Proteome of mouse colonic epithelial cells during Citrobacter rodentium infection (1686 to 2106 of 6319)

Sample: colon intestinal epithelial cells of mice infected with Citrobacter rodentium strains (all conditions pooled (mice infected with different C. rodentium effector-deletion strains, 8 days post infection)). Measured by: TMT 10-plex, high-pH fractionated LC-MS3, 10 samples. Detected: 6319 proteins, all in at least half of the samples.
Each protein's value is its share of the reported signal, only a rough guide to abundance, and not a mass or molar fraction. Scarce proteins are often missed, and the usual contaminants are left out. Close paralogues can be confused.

1686. Calmodulin-like protein 4 (Calml4) [0.015%]
1687. Hsp90 co-chaperone Cdc37 (Cdc37) [0.015%]
1688. Membrane-associated guanylate kinase, WW and PDZ domain-containing protein 1 (Magi1) [0.015%]
1689. UPF0729 protein C18orf32 homolog (Q91WE4) [0.015%]
1690. Mannosyl-oligosaccharide 1,2-alpha-mannosidase IB (Man1a2) [0.015%]
1691. 26S proteasome non-ATPase regulatory subunit 12 (Psmd12) [0.015%]
1692. Fructose-bisphosphate aldolase B (Aldob) [0.015%]
1693. Large ribosomal subunit protein uL24m (Mrpl24) [0.015%]
1694. E3 ubiquitin-protein ligase BRE1A (Rnf20) [0.015%]
1695. Acyl-CoA dehydrogenase family member 10 (Acad10) [0.015%]
1696. DnaJ homolog subfamily C member 9 (Dnajc9) [0.015%]
1697. Chloride channel CLIC-like protein 1 (Clcc1) [0.015%]
1698. Presenilin-associated rhomboid-like protein, mitochondrial (Parl) [0.015%]
1699. Hepatocyte nuclear factor 4-alpha (Hnf4a) [0.015%]
1700. tRNA methyltransferase 10 homolog C (Trmt10c) [0.015%]
1701. Plakophilin-4 (Pkp4) [0.015%]
1702. Eukaryotic translation initiation factor 3 subunit F (Eif3f) [0.015%]
1703. Iron-sulfur cluster co-chaperone protein HscB (Hscb) [0.015%]
1704. 5'-3' exoribonuclease 1 (Xrn1) [0.015%]
1705. Endoplasmic reticulum mannosyl-oligosaccharide 1,2-alpha-mannosidase (Man1b1) [0.015%]
1706. NEDD8-conjugating enzyme Ubc12 (Ube2m) [0.015%]
1707. Methyl-CpG-binding protein 2 (Mecp2) [0.015%]
1708. Cytoplasmic dynein 1 intermediate chain 2 (Dync1i2) [0.015%]
1709. 3-oxoacyl-[acyl-carrier-protein] synthase, mitochondrial (Oxsm) [0.015%]
1710. Phenylalanine--tRNA ligase alpha subunit (Farsa) [0.015%]
1711. DNA methyltransferase 1-associated protein 1 (Dmap1) [0.015%]
1712. Monoacylglycerol lipase ABHD6 (Abhd6) [0.015%]
1713. Dihydropyrimidinase-related protein 2 (Dpysl2) [0.015%]
1714. Ribosome biogenesis regulatory protein homolog (Rrs1) [0.015%]
1715. Antithrombin-III (Serpinc1) [0.015%]
1716. Nuclear receptor coactivator 5 (Ncoa5) [0.015%]
1717. U3 small nucleolar RNA-associated protein 15 homolog (Utp15) [0.015%]
1718. Death-inducer obliterator 1 (Dido1) [0.015%]
1719. Adenosine 5'-monophosphoramidase HINT1 (Hint1) [0.015%]
1720. Mitotic spindle assembly checkpoint protein MAD1 (Mad1l1) [0.015%]
1721. Threonine--tRNA ligase 1, cytoplasmic (Tars1) [0.015%]
1722. Calcium and integrin-binding protein 1 (Cib1) [0.015%]
1723. DDB1- and CUL4-associated factor 1 (Dcaf1) [0.015%]
1724. [Pyruvate dehydrogenase (acetyl-transferring)] kinase isozyme 3, mitochondrial (Pdk3) [0.015%]
1725. Serine/threonine-protein kinase/endoribonuclease IRE2 (Ern2) [0.015%]
1726. Calcium-transporting ATPase type 2C member 1 (Atp2c1) [0.015%]
1727. [F-actin]-monooxygenase MICAL2 (Mical2) [0.015%]
1728. GDP-fucose transporter 1 (Slc35c1) [0.015%]
1729. Retinol dehydrogenase 13 (Rdh13) [0.015%]
1730. WD repeat-containing protein 3 (Wdr3) [0.015%]
1731. Polypeptide N-acetylgalactosaminyltransferase 2 (Galnt2) [0.015%]
1732. Zinc finger protein castor homolog 1 (Casz1) [0.015%]
1733. Leukotriene-B4 omega-hydroxylase 3 (Cyp4f14) [0.015%]
1734. Nucleolar GTP-binding protein 2 (Gnl2) [0.015%]
1735. Splicing factor 3B subunit 6 (Sf3b6) [0.015%]
1736. DNA mismatch repair protein Msh6 (Msh6) [0.015%]
1737. THO complex subunit 4 (Alyref) [0.015%]
1738. Procollagen galactosyltransferase 1 (Colgalt1) [0.015%]
1739. Acyl-coenzyme A thioesterase 13 (Acot13) [0.015%]
1740. 3'-5' exoribonuclease HELZ2 (Helz2) [0.015%]
1741. Protein S100-A16 (S100a16) [0.015%]
1742. Large ribosomal subunit protein bL21m (Mrpl21) [0.015%]
1743. Choline transporter-like protein 4 (Slc44a4) [0.015%]
1744. Phospholipid scramblase 1 (Plscr1) [0.015%]
1745. Dystonin (Dst) [0.015%]
1746. Large ribosomal subunit protein uL16m (Mrpl16) [0.015%]
1747. Ras-related protein Rab-5C (Rab5c) [0.015%]
1748. Syntaxin-4 (Stx4) [0.015%]
1749. PDZ and LIM domain protein 3 (Pdlim3) [0.014%]
1750. Translocon-associated protein subunit gamma (Ssr3) [0.014%]
1751. Eukaryotic translation initiation factor 3 subunit I (Eif3i) [0.014%]
1752. Tumor necrosis factor receptor type 1-associated DEATH domain protein (Tradd) [0.014%]
1753. Plakophilin-1 (Pkp1) [0.014%]
1754. Cell adhesion molecule CEACAM1 (Ceacam1) [0.014%]
1755. Ataxin-2-like protein (Atxn2l) [0.014%]
1756. Prenylcysteine oxidase 1 (Pcyox1) [0.014%]
1757. Spliceosome RNA helicase Ddx39b (Ddx39b) [0.014%]
1758. Small ribosomal subunit protein uS12m (Mrps12) [0.014%]
1759. Glycerol-3-phosphate dehydrogenase 1-like protein (Gpd1l) [0.014%]
1760. Proline-, glutamic acid- and leucine-rich protein 1 (Pelp1) [0.014%]
1761. Rho guanine nucleotide exchange factor 16 (Arhgef16) [0.014%]
1762. Bromodomain-containing protein 4 (Brd4) [0.014%]
1763. Gamma-interferon-inducible lysosomal thiol reductase (Ifi30) [0.014%]
1764. Multidrug resistance-associated protein 1 (Abcc1) [0.014%]
1765. Clustered mitochondria protein homolog (Cluh) [0.014%]
1766. Glutathione S-transferase P 1 (Gstp1) [0.014%]
1767. Protein SGT1 homolog (Sugt1) [0.014%]
1768. Ubiquitin carboxyl-terminal hydrolase 10 (Usp10) [0.014%]
1769. Ras-related protein Rab-3D (Rab3d) [0.014%]
1770. Kunitz-type protease inhibitor 2 (Spint2) [0.014%]
1771. Serine/arginine-rich splicing factor 9 (Srsf9) [0.014%]
1772. Claudin-8 (Cldn8) [0.014%]
1773. Large ribosomal subunit protein eL21 (Rpl21) [0.014%]
1774. Signal transducing adapter molecule 2 (Stam2) [0.014%]
1775. H/ACA ribonucleoprotein complex subunit 1 (Gar1) [0.014%]
1776. Non-histone chromosomal protein HMG-14 (Hmgn1) [0.014%]
1777. 26S proteasome non-ATPase regulatory subunit 4 (Psmd4) [0.014%]
1778. Serine/threonine-protein phosphatase 6 regulatory subunit 3 (Ppp6r3) [0.014%]
1779. Beta-enolase (Eno3) [0.014%]
1780. Protein PRRC2A (Prrc2a) [0.014%]
1781. DNA replication licensing factor MCM6 (Mcm6) [0.014%]
1782. PDZ domain-containing protein GIPC2 (Gipc2) [0.014%]
1783. Macrophage-stimulating protein receptor (Mst1r) [0.014%]
1784. NADH dehydrogenase [ubiquinone] 1 alpha subcomplex subunit 6 (Ndufa6) [0.014%]
1785. Large ribosomal subunit protein uL29m (Mrpl47) [0.014%]
1786. Chitinase domain-containing protein 1 (Chid1) [0.014%]
1787. Acyl-CoA-binding domain-containing protein 5 (Acbd5) [0.014%]
1788. Proteasome adapter and scaffold protein ECM29 (Ecpas) [0.014%]
1789. Flotillin-2 (Flot2) [0.014%]
1790. Gasdermin-C2 (Gsdmc2) [0.014%]
1791. Alanine--tRNA ligase, cytoplasmic (Aars1) [0.014%]
1792. Replication factor C subunit 1 (Rfc1) [0.014%]
1793. Sorting nexin-6 (Snx6) [0.014%]
1794. FERM, ARHGEF and pleckstrin domain-containing protein 1 (Farp1) [0.014%]
1795. Band 4.1-like protein 4B (Epb41l4b) [0.014%]
1796. MICAL-like protein 2 (Micall2) [0.014%]
1797. SEC23-interacting protein (Sec23ip) [0.014%]
1798. Synapse-associated protein 1 (Syap1) [0.014%]
1799. Cleavage and polyadenylation specificity factor subunit 5 (Nudt21) [0.014%]
1800. Peptidyl-prolyl cis-trans isomerase-like 1 (Ppil1) [0.014%]
1801. Scaffold protein ILK (Ilk) [0.014%]
1802. Acidic leucine-rich nuclear phosphoprotein 32 family member A (Anp32a) [0.014%]
1803. Cleavage and polyadenylation specificity factor subunit 7 (Cpsf7) [0.014%]
1804. H-2 class I histocompatibility antigen, K-B alpha chain (H2-K1) [0.014%]
1805. Torsin-1A-interacting protein 2 (Tor1aip2) [0.014%]
1806. Glutathione peroxidase 2 (Gpx2) [0.014%]
1807. NADH dehydrogenase [ubiquinone] 1 alpha subcomplex subunit 11 (Ndufa11) [0.014%]
1808. Cyclin-dependent kinase 13 (Cdk13) [0.014%]
1809. WD repeat-containing protein 75 (Wdr75) [0.014%]
1810. Small ribosomal subunit protein bS1m (Mrps28) [0.014%]
1811. CD151 antigen (Cd151) [0.014%]
1812. Fructose-1,6-bisphosphatase isozyme 2 (Fbp2) [0.014%]
1813. PHD finger-like domain-containing protein 5A (Phf5a) [0.014%]
1814. ER membrane protein complex subunit 4 (Emc4) [0.014%]
1815. Elongin-A (Eloa) [0.014%]
1816. c-Myc-binding protein (Mycbp) [0.014%]
1817. Volume-regulated anion channel subunit LRRC8A (Lrrc8a) [0.014%]
1818. Endoplasmic reticulum membrane protein complex subunit 7 (Emc7) [0.014%]
1819. Fermitin family homolog 2 (Fermt2) [0.014%]
1820. Protein PML (Pml) [0.014%]
1821. Calcium-activated chloride channel regulator 3A-1 (Clca3a1) [0.014%]
1822. cAMP-dependent protein kinase type I-alpha regulatory subunit (Prkar1a) [0.014%]
1823. 26S proteasome non-ATPase regulatory subunit 14 (Psmd14) [0.014%]
1824. Dolichol-phosphate mannosyltransferase subunit 1 (Dpm1) [0.014%]
1825. Aldo-keto reductase family 1 member A1 (Akr1a1) [0.014%]
1826. Plastin-2 (Lcp1) [0.014%]
1827. Signal-induced proliferation-associated 1-like protein 3 (Sipa1l3) [0.014%]
1828. Mitochondrial inner membrane protein OXA1L (Oxa1l) [0.014%]
1829. ER membrane protein complex subunit 3 (Emc3) [0.014%]
1830. Mannosyl-oligosaccharide 1,2-alpha-mannosidase IA (Man1a1) [0.014%]
1831. Serine/threonine-protein phosphatase 1 regulatory subunit 10 (Ppp1r10) [0.014%]
1832. Drebrin-like protein (Dbnl) [0.014%]
1833. ESF1 homolog (Esf1) [0.014%]
1834. Trefoil factor 3 (Tff3) [0.014%]
1835. Hepatoma-derived growth factor-related protein 2 (Hdgfl2) [0.014%]
1836. Transcription initiation factor TFIID subunit 6 (Taf6) [0.014%]
1837. Negative elongation factor B (Nelfb) [0.014%]
1838. Phosphatidylethanolamine-binding protein 1 (Pebp1) [0.014%]
1839. eIF5-mimic protein 2 (Bzw1) [0.014%]
1840. Nucleoporin NUP188 (Nup188) [0.014%]
1841. Zinc transporter SLC39A7 (Slc39a7) [0.014%]
1842. Fermitin family homolog 1 (Fermt1) [0.014%]
1843. Capping protein-inhibiting regulator of actin dynamics (Cracd) [0.014%]
1844. Cleavage stimulation factor subunit 3 (Cstf3) [0.014%]
1845. Ras-related protein Rab-21 (Rab21) [0.014%]
1846. Mucin-4 (Muc4) [0.014%]
1847. GPI-anchor transamidase component PIGT (Pigt) [0.014%]
1848. Beta-1,4 N-acetylgalactosaminyltransferase 1 (B4galnt1) [0.014%]
1849. Guanine nucleotide-binding protein G(I)/G(S)/G(T) subunit beta-1 (Gnb1) [0.014%]
1850. pre-mRNA 3' end processing protein WDR33 (Wdr33) [0.014%]
1851. Telomerase protein component 1 (Tep1) [0.014%]
1852. Prothymosin alpha (Ptma) [0.014%]
1853. Calcium-binding protein 39 (Cab39) [0.014%]
1854. Pyrethroid hydrolase Ces2a (Ces2a) [0.014%]
1855. Small ribosomal subunit protein mS25 (Mrps25) [0.014%]
1856. Protein AATF (Aatf) [0.014%]
1857. 14-3-3 protein gamma (Ywhag) [0.013%]
1858. Protein virilizer homolog (Virma) [0.013%]
1859. Metalloreductase STEAP3 (Steap3) [0.013%]
1860. Thymocyte nuclear protein 1 (Thyn1) [0.013%]
1861. Cullin-1 (Cul1) [0.013%]
1862. Oxaloacetate tautomerase FAHD1, mitochondrial (Fahd1) [0.013%]
1863. Histone-lysine N-methyltransferase SETD2 (Setd2) [0.013%]
1864. D-3-phosphoglycerate dehydrogenase (Phgdh) [0.013%]
1865. Acyl carrier protein, mitochondrial (Ndufab1) [0.013%]
1866. Protein kinase C alpha type (Prkca) [0.013%]
1867. Lysocardiolipin acyltransferase 1 (Lclat1) [0.013%]
1868. Pyridoxal phosphate homeostasis protein (Plpbp) [0.013%]
1869. Serine beta-lactamase-like protein LACTB, mitochondrial (Lactb) [0.013%]
1870. Tyrosine-protein kinase FRK (Frk) [0.013%]
1871. O-phosphoseryl-tRNA(Sec) selenium transferase (Sepsecs) [0.013%]
1872. Rho guanine nucleotide exchange factor 7 (Arhgef7) [0.013%]
1873. NHS-like protein 3 (Nhsl3) [0.013%]
1874. Aldo-keto reductase family 1 member B1 (Akr1b1) [0.013%]
1875. Neurabin-2 (Ppp1r9b) [0.013%]
1876. Histone H1.3 (H1-3) [0.013%]
1877. Microtubule-associated protein RP/EB family member 2 (Mapre2) [0.013%]
1878. Ectonucleotide pyrophosphatase/phosphodiesterase family member 1 (Enpp1) [0.013%]
1879. GDP-fucose protein O-fucosyltransferase 1 (Pofut1) [0.013%]
1880. REST corepressor 1 (Rcor1) [0.013%]
1881. Sodium- and chloride-dependent neutral and basic amino acid transporter B(0+) (Slc6a14) [0.013%]
1882. Translationally-controlled tumor protein (Tpt1) [0.013%]
1883. Shootin-1 (Shtn1) [0.013%]
1884. Carbohydrate sulfotransferase 4 (Chst4) [0.013%]
1885. Atlastin-2 (Atl2) [0.013%]
1886. Polyadenylate-binding protein 2 (Pabpn1) [0.013%]
1887. Antileukoproteinase (Slpi) [0.013%]
1888. AP-1 complex subunit gamma-like 2 (Ap1g2) [0.013%]
1889. FMR1-interacting protein NUFIP2 (Nufip2) [0.013%]
1890. Dual E2 ubiquitin-conjugating enzyme/E3 ubiquitin-protein ligase BIRC6 (Birc6) [0.013%]
1891. Dedicator of cytokinesis protein 6 (Dock6) [0.013%]
1892. Mitochondrial import inner membrane translocase subunit Tim10 (Timm10) [0.013%]
1893. Polypeptide N-acetylgalactosaminyltransferase 6 (Galnt6) [0.013%]
1894. La-related protein 4B (Larp4b) [0.013%]
1895. Small ribosomal subunit protein mS23 (Mrps23) [0.013%]
1896. Synaptobrevin homolog YKT6 (Ykt6) [0.013%]
1897. Carbonyl reductase [NADPH] 2 (Cbr2) [0.013%]
1898. Nitric oxide-associated protein 1 (Noa1) [0.013%]
1899. Major facilitator superfamily domain-containing protein 10 (Mfsd10) [0.013%]
1900. Proteasome subunit alpha type-3 (Psma3) [0.013%]
1901. Pre-mRNA-splicing regulator WTAP (Wtap) [0.013%]
1902. Annexin A6 (Anxa6) [0.013%]
1903. Elongin-B (Elob) [0.013%]
1904. Small ribosomal subunit protein mS34 (Mrps34) [0.013%]
1905. Pentatricopeptide repeat-containing protein 2, mitochondrial (Ptcd2) [0.013%]
1906. Delta(24)-sterol reductase (Dhcr24) [0.013%]
1907. Flotillin-1 (Flot1) [0.013%]
1908. Tubulin beta-5 chain (Tubb5) [0.013%]
1909. Conserved oligomeric Golgi complex subunit 3 (Cog3) [0.013%]
1910. Transmembrane emp24 domain-containing protein 5 (Tmed5) [0.013%]
1911. Sphingomyelin phosphodiesterase 4 (Smpd4) [0.013%]
1912. Methylmalonyl-CoA epimerase, mitochondrial (Mcee) [0.013%]
1913. Mitochondrial Rho GTPase 1 (Rhot1) [0.013%]
1914. Glycylpeptide N-tetradecanoyltransferase 1 (Nmt1) [0.013%]
1915. Phosphatidylserine decarboxylase proenzyme, mitochondrial (Pisd) [0.013%]
1916. Calcium-transporting ATPase type 2C member 2 (Atp2c2) [0.013%]
1917. Beta-catenin-like protein 1 (Ctnnbl1) [0.013%]
1918. L-2-hydroxyglutarate dehydrogenase, mitochondrial (L2hgdh) [0.013%]
1919. Secretory carrier-associated membrane protein 3 (Scamp3) [0.013%]
1920. Pre-mRNA-splicing factor CWC22 homolog (Cwc22) [0.013%]
1921. A-kinase anchor protein 8 (Akap8) [0.013%]
1922. Phosphatidylserine lipase ABHD16A (Abhd16a) [0.013%]
1923. Large ribosomal subunit protein uL13m (Mrpl13) [0.013%]
1924. Ribosomal biogenesis protein LAS1L (Las1l) [0.013%]
1925. TBC1 domain family member 8B (Tbc1d8b) [0.013%]
1926. WD repeat-containing protein 48 (Wdr48) [0.013%]
1927. Mitochondrial disaggregase (Clpb) [0.013%]
1928. Protein-tyrosine kinase 2-beta (Ptk2b) [0.013%]
1929. Syntaxin-7 (Stx7) [0.013%]
1930. E3 ubiquitin-protein ligase NEDD4-like (Nedd4l) [0.013%]
1931. Sulfotransferase 1C2 (Sult1c2) [0.013%]
1932. Evolutionarily conserved signaling intermediate in Toll pathway, mitochondrial (Ecsit) [0.013%]
1933. Transmembrane emp24 domain-containing protein 2 (Tmed2) [0.013%]
1934. Protein canopy homolog 4 (Cnpy4) [0.013%]
1935. U2 small nuclear ribonucleoprotein B'' (Snrpb2) [0.013%]
1936. Serine/threonine-protein kinase MRCK gamma (Cdc42bpg) [0.013%]
1937. NADH dehydrogenase [ubiquinone] iron-sulfur protein 5 (Ndufs5) [0.013%]
1938. Eukaryotic translation initiation factor 4H (Eif4h) [0.013%]
1939. Guanine nucleotide-binding protein G(I)/G(S)/G(T) subunit beta-2 (Gnb2) [0.013%]
1940. U3 small nucleolar RNA-associated protein 4 homolog (Utp4) [0.013%]
1941. Peptidyl-prolyl cis-trans isomerase-like 4 (Ppil4) [0.013%]
1942. Actin-related protein 2/3 complex subunit 3 (Arpc3) [0.013%]
1943. Serine protease HTRA2, mitochondrial (Htra2) [0.013%]
1944. Cytochrome b-245 chaperone 1 (Cybc1) [0.013%]
1945. ATP-dependent RNA helicase DHX30 (Dhx30) [0.013%]
1946. Membrane-associated progesterone receptor component 1 (Pgrmc1) [0.013%]
1947. Receptor-type tyrosine-protein phosphatase F (Ptprf) [0.013%]
1948. Serine hydroxymethyltransferase, cytosolic (Shmt1) [0.013%]
1949. UV excision repair protein RAD23 homolog B (Rad23b) [0.013%]
1950. Developmentally-regulated GTP-binding protein 1 (Drg1) [0.013%]
1951. Testis-expressed protein 10 (Tex10) [0.013%]
1952. 5'(3')-deoxyribonucleotidase, cytosolic type (Nt5c) [0.013%]
1953. Saccharopine dehydrogenase-like oxidoreductase (Sccpdh) [0.013%]
1954. Histone-lysine N-methyltransferase MECOM (Mecom) [0.013%]
1955. Ceramide synthase 2 (Cers2) [0.013%]
1956. E3 ubiquitin-protein ligase TRIM56 (Trim56) [0.013%]
1957. Harmonin (Ush1c) [0.013%]
1958. Zinc finger CCCH domain-containing protein 15 (Zc3h15) [0.013%]
1959. CMP-sialic acid transporter (Slc35a1) [0.013%]
1960. Thioredoxin reductase 2, mitochondrial (Txnrd2) [0.013%]
1961. Sideroflexin-3 (Sfxn3) [0.013%]
1962. Lysosome-associated membrane glycoprotein 2 (Lamp2) [0.013%]
1963. Cullin-3 (Cul3) [0.013%]
1964. Replication protein A 70 kDa DNA-binding subunit (Rpa1) [0.013%]
1965. Translational activator of cytochrome c oxidase 1 (Taco1) [0.013%]
1966. Tumor susceptibility gene 101 protein (Tsg101) [0.013%]
1967. Plasma alpha-L-fucosidase (Fuca2) [0.013%]
1968. FAST kinase domain-containing protein 2, mitochondrial (Fastkd2) [0.013%]
1969. Dedicator of cytokinesis protein 1 (Dock1) [0.013%]
1970. Golgi phosphoprotein 3 (Golph3) [0.013%]
1971. RNA-binding protein Musashi homolog 2 (Msi2) [0.013%]
1972. Tissue alpha-L-fucosidase (Fuca1) [0.013%]
1973. Ankycorbin (Rai14) [0.013%]
1974. Beta-glucuronidase (Gusb) [0.013%]
1975. FUN14 domain-containing protein 2 (Fundc2) [0.013%]
1976. Toll-like receptor 3 (Tlr3) [0.013%]
1977. Lysosomal protective protein (Ctsa) [0.013%]
1978. Receptor tyrosine-protein kinase erbB-3 (Erbb3) [0.013%]
1979. Protein PALS2 (Pals2) [0.013%]
1980. Peptidyl-prolyl cis-trans isomerase E (Ppie) [0.013%]
1981. Annexin A13 (Anxa13) [0.013%]
1982. Cytochrome c oxidase assembly factor 3 homolog, mitochondrial (Coa3) [0.013%]
1983. Alpha-1,6-mannosyl-glycoprotein 2-beta-N-acetylglucosaminyltransferase (Mgat2) [0.013%]
1984. Tropomyosin alpha-1 chain (Tpm1) [0.013%]
1985. Tapasin (Tapbp) [0.013%]
1986. Synaptosomal-associated protein 23 (Snap23) [0.013%]
1987. Protein FRG1 (Frg1) [0.013%]
1988. Myosin phosphatase Rho-interacting protein (Mprip) [0.013%]
1989. Eukaryotic translation initiation factor 3 subunit J-B (Eif3j2) [0.013%]
1990. Solute carrier family 12 member 6 (Slc12a6) [0.013%]
1991. Vesicle transport through interaction with t-SNAREs homolog 1B (Vti1b) [0.013%]
1992. Receptor tyrosine-protein kinase erbB-2 (Erbb2) [0.013%]
1993. N-acetylglucosamine-6-sulfatase (Gns) [0.013%]
1994. Retinol dehydrogenase 10 (Rdh10) [0.013%]
1995. Tuftelin-interacting protein 11 (Tfip11) [0.013%]
1996. Inactive hydroxysteroid dehydrogenase-like protein 1 (Hsdl1) [0.013%]
1997. Adenosine 5'-monophosphoramidase HINT3 (Hint3) [0.013%]
1998. THO complex subunit 5 homolog (Thoc5) [0.012%]
1999. Serine/Arginine-related protein 53 (Rsrc1) [0.012%]
2000. U1 small nuclear ribonucleoprotein C (Snrpc) [0.012%]
2001. Protein argonaute-2 (Ago2) [0.012%]
2002. Stomatin (Stom) [0.012%]
2003. Multiple coagulation factor deficiency protein 2 homolog (Mcfd2) [0.012%]
2004. Active breakpoint cluster region-related protein (Abr) [0.012%]
2005. Taperin (Tprn) [0.012%]
2006. 14-3-3 protein theta (Ywhaq) [0.012%]
2007. Beta-1,4-galactosyltransferase 1 (B4galt1) [0.012%]
2008. Single Ig IL-1-related receptor (Sigirr) [0.012%]
2009. Alpha-1,3-mannosyl-glycoprotein 4-beta-N-acetylglucosaminyltransferase A (Mgat4a) [0.012%]
2010. NFX1-type zinc finger-containing protein 1 (Znfx1) [0.012%]
2011. Periodic tryptophan protein 2 homolog (Pwp2) [0.012%]
2012. PDZ domain-containing protein 11 (Pdzd11) [0.012%]
2013. Syndecan-4 (Sdc4) [0.012%]
2014. NADH dehydrogenase [ubiquinone] 1 beta subcomplex subunit 3 (Ndufb3) [0.012%]
2015. Nuclear pore complex protein Nup85 (Nup85) [0.012%]
2016. Paraspeckle component 1 (Pspc1) [0.012%]
2017. Malonyl-CoA decarboxylase, mitochondrial (Mlycd) [0.012%]
2018. 26S proteasome non-ATPase regulatory subunit 5 (Psmd5) [0.012%]
2019. Rho guanine nucleotide exchange factor 10-like protein (Arhgef10l) [0.012%]
2020. Sorting nexin-1 (Snx1) [0.012%]
2021. ATP-dependent RNA helicase DHX8 (Dhx8) [0.012%]
2022. Importin-7 (Ipo7) [0.012%]
2023. Syntaxin-binding protein 2 (Stxbp2) [0.012%]
2024. ATP-dependent RNA helicase DHX29 (Dhx29) [0.012%]
2025. Exocyst complex component 7 (Exoc7) [0.012%]
2026. Prolyl endopeptidase (Prep) [0.012%]
2027. Talin-2 (Tln2) [0.012%]
2028. Acyl-coenzyme A thioesterase 11 (Acot11) [0.012%]
2029. Ras-related protein Rab-27B (Rab27b) [0.012%]
2030. 14-3-3 protein beta/alpha (Ywhab) [0.012%]
2031. ATP-dependent RNA helicase DDX24 (Ddx24) [0.012%]
2032. Ras-related protein Rab-32 (Rab32) [0.012%]
2033. Sphingomyelin phosphodiesterase 2 (Smpd2) [0.012%]
2034. Mitogen-activated protein kinase 1 (Mapk1) [0.012%]
2035. Nuclear factor NF-kappa-B p105 subunit (Nfkb1) [0.012%]
2036. Regulation of nuclear pre-mRNA domain-containing protein 1B (Rprd1b) [0.012%]
2037. RNA polymerase-associated protein CTR9 homolog (Ctr9) [0.012%]
2038. Dual specificity mitogen-activated protein kinase kinase 2 (Map2k2) [0.012%]
2039. ADP-ribosylation factor GTPase-activating protein 2 (Arfgap2) [0.012%]
2040. Carboxylesterase 1F (Ces1f) [0.012%]
2041. Parathymosin (Ptms) [0.012%]
2042. X-ray repair cross-complementing protein 6 (Xrcc6) [0.012%]
2043. Cytoplasmic aconitate hydratase (Aco1) [0.012%]
2044. Oxidoreductase NAD-binding domain-containing protein 1 (Oxnad1) [0.012%]
2045. ATP-dependent RNA helicase DDX39A (Ddx39a) [0.012%]
2046. Carbonyl reductase [NADPH] 3 (Cbr3) [0.012%]
2047. Cleavage stimulation factor subunit 2 (Cstf2) [0.012%]
2048. Inositol 1,4,5-trisphosphate-gated calcium channel ITPR2 (Itpr2) [0.012%]
2049. Serine/threonine-protein kinase MARK2 (Mark2) [0.012%]
2050. Coiled-coil domain-containing protein 124 (Ccdc124) [0.012%]
2051. Galectin-3-binding protein (Lgals3bp) [0.012%]
2052. Protein BUD31 homolog (Bud31) [0.012%]
2053. GMP synthase [glutamine-hydrolyzing] (Gmps) [0.012%]
2054. Protein NipSnap homolog 3B (Nipsnap3b) [0.012%]
2055. Mitochondrial potassium channel (Ccdc51) [0.012%]
2056. Secretory carrier-associated membrane protein 1 (Scamp1) [0.012%]
2057. Holocytochrome c-type synthase (Hccs) [0.012%]
2058. Tripartite motif-containing protein 2 (Trim2) [0.012%]
2059. Serine--tRNA ligase, cytoplasmic (Sars1) [0.012%]
2060. RUS family member 1 (Rusf1) [0.012%]
2061. Tyrosine-protein phosphatase non-receptor type 1 (Ptpn1) [0.012%]
2062. General transcription factor II-I (Gtf2i) [0.012%]
2063. Protein GOLM2 (Golm2) [0.012%]
2064. Asparaginyl-tRNA synthetase (Nars2) [0.012%]
2065. Lysophosphatidic acid phosphatase type 6 (Acp6) [0.012%]
2066. Rho GTPase-activating protein 5 (Arhgap5) [0.012%]
2067. Mediator of RNA polymerase II transcription subunit 12 (Med12) [0.012%]
2068. V-type proton ATPase subunit E 1 (Atp6v1e1) [0.012%]
2069. Dipeptidyl peptidase 3 (Dpp3) [0.012%]
2070. Glutaredoxin-3 (Glrx3) [0.012%]
2071. Glycerol-3-phosphate dehydrogenase [NAD(+)], cytoplasmic (Gpd1) [0.012%]
2072. Mitochondrial pyruvate carrier 2 (Mpc2) [0.012%]
2073. Zinc finger Ran-binding domain-containing protein 2 (Zranb2) [0.012%]
2074. Ras-related protein Rab-5A (Rab5a) [0.012%]
2075. RAD50-interacting protein 1 (Rint1) [0.012%]
2076. V-type proton ATPase subunit F (Atp6v1f) [0.012%]
2077. Zinc finger matrin-type protein 2 (Zmat2) [0.012%]
2078. Echinoderm microtubule-associated protein-like 4 (Eml4) [0.012%]
2079. Eukaryotic translation initiation factor 6 (Eif6) [0.012%]
2080. Coiled-coil and C2 domain-containing protein 1A (Cc2d1a) [0.012%]
2081. PDZ domain-containing protein 8 (Pdzd8) [0.012%]
2082. Glyceraldehyde-3-phosphate dehydrogenase (gapA) from Citrobacter rodentium [0.012%]
2083. Palmitoyltransferase ZDHHC5 (Zdhhc5) [0.012%]
2084. Retinoblastoma-binding protein 5 (Rbbp5) [0.012%]
2085. Brefeldin A-inhibited guanine nucleotide-exchange protein 2 (Arfgef2) [0.012%]
2086. GRAM domain-containing protein 4 (Gramd4) [0.012%]
2087. Receptor-interacting serine/threonine-protein kinase 3 (Ripk3) [0.012%]
2088. Alpha-(1,3)-fucosyltransferase 4 (Fut4) [0.012%]
2089. 1-phosphatidylinositol 4,5-bisphosphate phosphodiesterase delta-1 (Plcd1) [0.012%]
2090. Stromal cell-derived factor 2-like protein 1 (Sdf2l1) [0.012%]
2091. Trigger factor (tig) from Citrobacter rodentium [0.012%]
2092. Epithelial splicing regulatory protein 1 (Esrp1) [0.012%]
2093. Protein Niban 2 (Niban2) [0.012%]
2094. Eukaryotic peptide chain release factor GTP-binding subunit ERF3A (Gspt1) [0.012%]
2095. Probable RNA-binding protein 19 (Rbm19) [0.012%]
2096. ATPase WRNIP1 (Wrnip1) [0.012%]
2097. ATP-binding cassette sub-family F member 3 (Abcf3) [0.012%]
2098. Myeloid-derived growth factor (Mydgf) [0.012%]
2099. Sorting nexin-9 (Snx9) [0.012%]
2100. Trifunctional purine biosynthetic protein adenosine-3 (Gart) [0.012%]
2101. Rabankyrin-5 (Ankfy1) [0.012%]
2102. Serine/threonine-protein kinase mTOR (Mtor) [0.012%]
2103. Large ribosomal subunit protein mL38 (Mrpl38) [0.012%]
2104. Proteasome activator complex subunit 3 (Psme3) [0.012%]
2105. Nucleolar protein 16 (Nop16) [0.012%]
2106. Superkiller complex protein 8 (Skic8) [0.012%]